Protein abundance in cultured mouse small cell lung cancer cell lines (1 to 273 of 5739)

These cell lines were established from lung tumours and a liver metastasis arising in an autochthonous mouse model of small cell lung cancer, an aggressive neuroendocrine lung cancer. They were grown in serum-containing medium. The profile pools wild-type cells, cells with a CRISPR knockout of the receptor tyrosine kinase ERBB2 (HER2), and cells treated for 48 hours with ERBB2 inhibitors such as mubritinib, neratinib or lapatinib. The study examined how ERBB2 signalling suppresses MHC class I antigen presentation in these tumours.

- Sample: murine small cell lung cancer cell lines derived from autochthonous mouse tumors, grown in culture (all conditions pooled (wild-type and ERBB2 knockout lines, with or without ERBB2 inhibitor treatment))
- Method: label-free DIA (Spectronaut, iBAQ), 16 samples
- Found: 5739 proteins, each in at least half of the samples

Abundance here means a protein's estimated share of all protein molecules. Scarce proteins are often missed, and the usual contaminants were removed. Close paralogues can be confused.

1. Hist2h2aa1 Histone H2A type 2-A	3.9%
2. Actb Actin, cytoplasmic 1	3.7%
3. H4c1 Histone H4	1.6%
4. Ppia Peptidyl-prolyl cis-trans isomerase A	1.5%
5. Hmgb1 High mobility group protein B1	1.5%
6. Cfl1 Cofilin-1	1.4%
7. Eef1a1 Elongation factor 1-alpha 1	1.4%
8. Gapdh Glyceraldehyde-3-phosphate dehydrogenase	1.1%
9. Krt18 Keratin, type I cytoskeletal 18	0.8%
10. Tubb4b Tubulin beta-4B chain	0.75%
11. Hspa8 Heat shock cognate 71 kDa protein	0.75%
12. Tmsb10 Thymosin beta-10	0.69%
13. Tpm1 Tropomyosin alpha-1 chain	0.68%
14. Anxa1 Annexin A1	0.66%
15. Hsp90ab1 Heat shock protein HSP 90-beta	0.66%
16. Rpl27 Large ribosomal subunit protein eL27	0.65%
17. Tuba1b Tubulin alpha-1B chain	0.65%
18. Nme2 Nucleoside diphosphate kinase B	0.64%
19. Hnrnpa3 Heterogeneous nuclear ribonucleoprotein A3	0.54%
20. Krt7 Keratin, type II cytoskeletal 7	0.51%
21. Anxa3 Annexin A3	0.51%
22. Eno1 Alpha-enolase	0.49%
23. Hnrnpa1 Heterogeneous nuclear ribonucleoprotein A1	0.49%
24. S100a10 Protein S100-A10	0.48%
25. Krt8 Keratin, type II cytoskeletal 8	0.47%
26. Hmgb2 High mobility group protein B2	0.47%
27. Eif5a Eukaryotic translation initiation factor 5A-1	0.46%
28. Npm1 Nucleophosmin	0.45%
29. Rpl36 Large ribosomal subunit protein eL36	0.44%
30. Pkm Pyruvate kinase PKM	0.44%
31. Rplp2 Large ribosomal subunit protein P2	0.4%
32. Pgam1 Phosphoglycerate mutase 1	0.4%
33. Rpl38 Large ribosomal subunit protein eL38	0.39%
34. Dstn Destrin	0.38%
35. Rpl7a Large ribosomal subunit protein eL8	0.38%
36. Tmsb4x Thymosin beta-4	0.37%
37. Rps20 Small ribosomal subunit protein uS10	0.37%
38. Myl6 Myosin light polypeptide 6	0.37%
39. Krt19 Keratin, type I cytoskeletal 19	0.36%
40. Hsp90aa1 Heat shock protein HSP 90-alpha	0.36%
41. Rps7 Small ribosomal subunit protein eS7	0.36%
42. Nono Non-POU domain-containing octamer-binding protein	0.35%
43. Eif4a1 Eukaryotic initiation factor 4A-I	0.34%
44. Anxa2 Annexin A2	0.34%
45. Rps9 Small ribosomal subunit protein uS4	0.33%
46. Rps19 Small ribosomal subunit protein eS19	0.33%
47. Rps14 Small ribosomal subunit protein uS11	0.33%
48. Hspe1 10 kDa heat shock protein, mitochondrial	0.33%
49. Rps8 Small ribosomal subunit protein eS8	0.32%
50. Rps10 Small ribosomal subunit protein eS10	0.32%
51. Hspa5 Endoplasmic reticulum chaperone BiP	0.32%
52. Rpl23a Large ribosomal subunit protein uL23	0.32%
53. Hnrnpa2b1 Heterogeneous nuclear ribonucleoproteins A2/B1	0.32%
54. Prdx1 Peroxiredoxin-1	0.32%
55. Aldoa Fructose-bisphosphate aldolase A	0.31%
56. Lgals3 Galectin-3	0.31%
57. Ran GTP-binding nuclear protein Ran	0.31%
58. Rpl8 Large ribosomal subunit protein uL2	0.31%
59. Rpl4 Large ribosomal subunit protein uL4	0.3%
60. Tpt1 Translationally-controlled tumor protein	0.3%
61. Rpsa Small ribosomal subunit protein uS2	0.3%
62. Tpm4 Tropomyosin alpha-4 chain	0.3%
63. Hint1 Adenosine 5'-monophosphoramidase HINT1	0.29%
64. Rpl5 Large ribosomal subunit protein uL18	0.29%
65. Rps12 Small ribosomal subunit protein eS12	0.29%
66. Rps6 Small ribosomal subunit protein eS6	0.29%
67. Rbm3 RNA-binding protein 3	0.29%
68. Rpl7 Large ribosomal subunit protein uL30	0.29%
69. Eef1g Elongation factor 1-gamma	0.28%
70. Rpl6 Large ribosomal subunit protein eL6	0.28%
71. Lgals1 Galectin-1	0.28%
72. Eef2 Elongation factor 2	0.28%
73. Msn Moesin	0.27%
74. Rps13 Small ribosomal subunit protein uS15	0.27%
75. Rpl32 Large ribosomal subunit protein eL32	0.26%
76. Sod1 Superoxide dismutase [Cu-Zn]	0.26%
77. Pdia3 Protein disulfide-isomerase A3	0.26%
78. Tpi1 Triosephosphate isomerase	0.25%
79. Rpl14 Large ribosomal subunit protein eL14	0.25%
80. Cstb Cystatin-B	0.25%
81. Rps29 Small ribosomal subunit protein uS14	0.25%
82. Rpl21 Large ribosomal subunit protein eL21	0.25%
83. Rpl15 Large ribosomal subunit protein eL15	0.25%
84. Rack1 Small ribosomal subunit protein RACK1	0.25%
85. Fabp5 Fatty acid-binding protein 5	0.25%
86. Pgk1 Phosphoglycerate kinase 1	0.25%
87. Rpl10a Large ribosomal subunit protein uL1	0.25%
88. Rpl3 Large ribosomal subunit protein uL3	0.24%
89. Ywhab 14-3-3 protein beta/alpha	0.23%
90. Actn1 Alpha-actinin-1	0.23%
91. Ncl Nucleolin	0.23%
92. Rpl26 Large ribosomal subunit protein uL24	0.23%
93. Atp5f1b ATP synthase F(1) complex catalytic subunit beta, mitochondrial	0.23%
94. Rps15a Small ribosomal subunit protein uS8	0.23%
95. Hnrnpab Heterogeneous nuclear ribonucleoprotein A/B	0.23%
96. Tagln2 Transgelin-2	0.23%
97. Rps4x Small ribosomal subunit protein eS4	0.23%
98. Rps26 Small ribosomal subunit protein eS26	0.22%
99. Hspd1 60 kDa heat shock protein, mitochondrial	0.22%
100. Rps3a Small ribosomal subunit protein eS1	0.22%
101. Myh9 Myosin-9	0.22%
102. Ybx1 Y-box-binding protein 1	0.22%
103. Ywhaz 14-3-3 protein zeta/delta	0.22%
104. Rpl17 Large ribosomal subunit protein uL22	0.22%
105. Tpm3 Tropomyosin alpha-3 chain	0.21%
106. Pfn1 Profilin-1	0.21%
107. Rps21 Small ribosomal subunit protein eS21	0.21%
108. Rps25 Small ribosomal subunit protein eS25	0.21%
109. Rpl30 Large ribosomal subunit protein eL30	0.21%
110. Rpl10 Large ribosomal subunit protein uL16	0.21%
111. Set Protein SET	0.21%
112. Rps16 Small ribosomal subunit protein uS9	0.2%
113. Ldha L-lactate dehydrogenase A chain	0.2%
114. Rpl27a Large ribosomal subunit protein uL15	0.2%
115. Rps28 Small ribosomal subunit protein eS28	0.2%
116. Rps3 Small ribosomal subunit protein uS3	0.19%
117. Rps11 Small ribosomal subunit protein uS17	0.19%
118. Rps17 Small ribosomal subunit protein eS17	0.19%
119. Pebp1 Phosphatidylethanolamine-binding protein 1	0.19%
120. Banf1 Barrier-to-autointegration factor	0.19%
121. Rpl39 Large ribosomal subunit protein eL39	0.19%
122. Mdh2 Malate dehydrogenase, mitochondrial	0.19%
123. Rps27a Ubiquitin-ribosomal protein eS31 fusion protein	0.18%
124. Rpl13 Large ribosomal subunit protein eL13	0.18%
125. Fkbp1a Peptidyl-prolyl cis-trans isomerase FKBP1A	0.18%
126. Rps18 Small ribosomal subunit protein uS13	0.18%
127. Stip1 Stress-induced-phosphoprotein 1	0.18%
128. Ywhae 14-3-3 protein epsilon	0.18%
129. Gstp1 Glutathione S-transferase P 1	0.17%
130. Rpl22l1 Ribosomal protein eL22-like 1	0.17%
131. Hnrnpk Heterogeneous nuclear ribonucleoprotein K	0.17%
132. Atp5f1a ATP synthase F(1) complex subunit alpha, mitochondrial	0.17%
133. Sfn 14-3-3 protein sigma	0.17%, detected in 15 of 16
134. Slc25a5 ADP/ATP translocase 2	0.17%
135. S100a6 Protein S100-A6	0.17%
136. Ranbp1 Ran-specific GTPase-activating protein	0.17%
137. Rdx Radixin	0.16%
138. Rps23 Small ribosomal subunit protein uS12	0.16%
139. Arhgdia Rho GDP-dissociation inhibitor 1	0.16%
140. Hnrnpu Heterogeneous nuclear ribonucleoprotein U	0.16%
141. Gsn Gelsolin	0.16%
142. Rpl18 Large ribosomal subunit protein eL18	0.15%
143. Calr Calreticulin	0.15%
144. Lmna Prelamin-A/C	0.15%
145. Hnrnpd Heterogeneous nuclear ribonucleoprotein D0	0.15%
146. Hnrnpf Heterogeneous nuclear ribonucleoprotein F	0.15%
147. Cct3 T-complex protein 1 subunit gamma	0.15%
148. S100a11 Protein S100-A11	0.15%
149. Rps15 Small ribosomal subunit protein uS19	0.14%
150. Phgdh D-3-phosphoglycerate dehydrogenase	0.14%
151. Rpl35 Large ribosomal subunit protein uL29	0.14%
152. Rps27l Small ribosomal subunit protein eS27-like	0.14%
153. Wdr1 WD repeat-containing protein 1	0.14%
154. Lasp1 LIM and SH3 domain protein 1	0.14%
155. Rpl19 Large ribosomal subunit protein eL19	0.14%
156. Rpl22 Large ribosomal subunit protein eL22	0.14%
157. Srsf3 Serine/arginine-rich splicing factor 3	0.14%
158. Rhoa Transforming protein RhoA	0.13%
159. Anxa5 Annexin A5	0.13%
160. Ptges3 Prostaglandin E synthase 3	0.13%
161. Tkt Transketolase	0.13%
162. Rps27 Small ribosomal subunit protein eS27	0.13%
163. Serbp1 SERPINE1 mRNA-binding protein 1	0.13%
164. Rpl37a Large ribosomal subunit protein eL43	0.13%
165. Fkbp3 Peptidyl-prolyl cis-trans isomerase FKBP3	0.13%
166. Snrpd1 Small nuclear ribonucleoprotein Sm D1	0.13%
167. Rpl12 Large ribosomal subunit protein uL11	0.13%
168. Hnrnph1 Heterogeneous nuclear ribonucleoprotein H	0.13%
169. Esd S-formylglutathione hydrolase	0.13%
170. Myl12b Myosin regulatory light chain 12B	0.12%
171. Rps24 Small ribosomal subunit protein eS24	0.12%
172. Eif1 Eukaryotic translation initiation factor 1	0.12%
173. Serpinh1 Serpin H1	0.12%
174. Fau Ubiquitin-like FUBI-ribosomal protein eS30 fusion protein	0.12%
175. Hspa9 Stress-70 protein, mitochondrial	0.12%
176. Mif Macrophage migration inhibitory factor	0.12%
177. Pabpc1 Polyadenylate-binding protein 1	0.12%
178. Prdx2 Peroxiredoxin-2	0.12%
179. Dynll1 Dynein light chain 1, cytoplasmic	0.12%
180. Fbl rRNA 2'-O-methyltransferase fibrillarin	0.12%
181. Got2 Aspartate aminotransferase, mitochondrial	0.12%
182. Cct2 T-complex protein 1 subunit beta	0.11%
183. Rps2 Small ribosomal subunit protein uS5	0.11%
184. Cct5 T-complex protein 1 subunit epsilon	0.11%
185. Hmga1 High mobility group protein HMG-I/HMG-Y	0.11%
186. Flna Filamin-A	0.11%
187. Cbx3 Chromobox protein homolog 3	0.11%
188. Hsp90b1 Endoplasmin	0.11%
189. Rplp0 Large ribosomal subunit protein uL10	0.11%
190. Ddx39a ATP-dependent RNA helicase DDX39A	0.11%
191. Gsto1 Glutathione S-transferase omega-1	0.11%
192. P4hb Protein disulfide-isomerase	0.11%
193. Rpl34 Large ribosomal subunit protein eL34	0.1%
194. Eef1d Elongation factor 1-delta	0.1%
195. Eif2s3x Eukaryotic translation initiation factor 2 subunit 3, X-linked	0.1%
196. Eif6 Eukaryotic translation initiation factor 6	0.1%
197. Eif2s1 Eukaryotic translation initiation factor 2 subunit 1	0.1%
198. Cct6a T-complex protein 1 subunit zeta	0.1%
199. Rpl36a Large ribosomal subunit protein eL42	0.1%
200. St13 Hsc70-interacting protein	0.099%
201. Rpl23 Large ribosomal subunit protein uL14	0.099%
202. Prdx5 Peroxiredoxin-5, mitochondrial	0.098%
203. Rac1 Ras-related C3 botulinum toxin substrate 1	0.096%
204. Pcna Proliferating cell nuclear antigen	0.095%
205. Cox6a1 Cytochrome c oxidase subunit 6A1, mitochondrial	0.094%
206. Pa2g4 Proliferation-associated protein 2G4	0.094%
207. Calu Calumenin	0.093%
208. Otub1 Ubiquitin thioesterase OTUB1	0.093%
209. Rplp1 Large ribosomal subunit protein P1	0.093%
210. Snrpd2 Small nuclear ribonucleoprotein Sm D2	0.092%
211. Gdi2 Rab GDP dissociation inhibitor beta	0.091%
212. Erh Enhancer of rudimentary homolog	0.091%
213. Mtpn Myotrophin	0.09%
214. Vim Vimentin	0.09%
215. Psat1 Phosphoserine aminotransferase	0.09%
216. Hdgf Hepatoma-derived growth factor	0.09%
217. Ube2l3 Ubiquitin-conjugating enzyme E2 L3	0.088%
218. Hnrnpl Heterogeneous nuclear ribonucleoprotein L	0.088%
219. Txn Thioredoxin	0.088%
220. Ptma Prothymosin alpha	0.087%
221. Atox1 Copper transport protein ATOX1	0.087%
222. Ywhah 14-3-3 protein eta	0.087%
223. Pdlim1 PDZ and LIM domain protein 1	0.086%
224. Cox6c Cytochrome c oxidase subunit 6C	0.086%
225. Rpl24 Large ribosomal subunit protein eL24	0.086%
226. Sfpq Splicing factor, proline- and glutamine-rich	0.086%
227. Ezr Ezrin	0.086%
228. Fkbp4 Peptidyl-prolyl cis-trans isomerase FKBP4	0.084%
229. Cox4i1 Cytochrome c oxidase subunit 4 isoform 1, mitochondrial	0.084%
230. Srsf1 Serine/arginine-rich splicing factor 1	0.084%
231. Rpl13a Large ribosomal subunit protein uL13	0.083%
232. Tubb5 Tubulin beta-5 chain	0.083%
233. Actn4 Alpha-actinin-4	0.083%
234. Vdac1 Non-selective voltage-gated ion channel VDAC1	0.083%
235. Serpinb6 Serpin B6	0.083%
236. Atp5pd ATP synthase peripheral stalk subunit d, mitochondrial	0.082%
237. Rpl11 Large ribosomal subunit protein uL5	0.081%
238. H1-2 Histone H1.2	0.08%
239. Tcp1 T-complex protein 1 subunit alpha	0.079%
240. Eef1b Elongation factor 1-beta	0.079%
241. Rpl29 Large ribosomal subunit protein eL29	0.078%
242. Snrpd3 Small nuclear ribonucleoprotein Sm D3	0.078%
243. Akr1b1 Aldo-keto reductase family 1 member B1	0.078%
244. Rpl18a Large ribosomal subunit protein eL20	0.078%
245. Cct8 T-complex protein 1 subunit theta	0.076%
246. Nme1 Nucleoside diphosphate kinase A	0.076%
247. Taldo1 Transaldolase	0.075%
248. Ptbp1 Polypyrimidine tract-binding protein 1	0.075%
249. Rbbp7 Histone-binding protein RBBP7	0.074%
250. Ssb Lupus La protein homolog	0.073%
251. Lmnb1 Lamin-B1	0.073%
252. Impdh2 Inosine-5'-monophosphate dehydrogenase 2	0.072%
253. Rpl9 Large ribosomal subunit protein uL6	0.07%
254. Rpl35a Large ribosomal subunit protein eL33	0.07%
255. Ywhag 14-3-3 protein gamma	0.07%
256. Ywhaq 14-3-3 protein theta	0.069%
257. Ppid Peptidyl-prolyl cis-trans isomerase D	0.069%
258. Srsf7 Serine/arginine-rich splicing factor 7	0.069%
259. Ddx3x ATP-dependent RNA helicase DDX3X	0.069%
260. Cyb5b Cytochrome b5 type B	0.069%
261. Psma7 Proteasome subunit alpha type-7	0.068%
262. Vcp Transitional endoplasmic reticulum ATPase	0.068%
263. Cltc Clathrin heavy chain 1	0.068%
264. Ddx5 Probable ATP-dependent RNA helicase DDX5	0.068%
265. Psma1 Proteasome subunit alpha type-1	0.067%
266. Hnrnpc Heterogeneous nuclear ribonucleoproteins C1/C2	0.067%
267. Slc25a3 Solute carrier family 25 member 3	0.067%
268. G3bp1 Ras GTPase-activating protein-binding protein 1	0.066%
269. Tubb2a Tubulin beta-2A chain	0.066%
270. Ppa1 Inorganic pyrophosphatase	0.065%
271. Actr2 Actin-related protein 2	0.065%
272. Bloc1s5 Biogenesis of lysosome-related organelles complex 1 subunit 5	0.065%
273. Fus RNA-binding protein FUS	0.064%

Histones, cytoplasmic actin, cofilin, cyclophilin A, glycolytic enzymes and ribosomal proteins dominate the top, as expected for proliferating cultured cells. The simple-epithelial keratins 8, 18, 19 and 7 also rank high, which points to the epithelial character of these tumour cells. The values are each protein's percentage share of the total, not absolute amounts. Because the profile pools genotypes and drug treatments, it describes the lines in general rather than any single condition.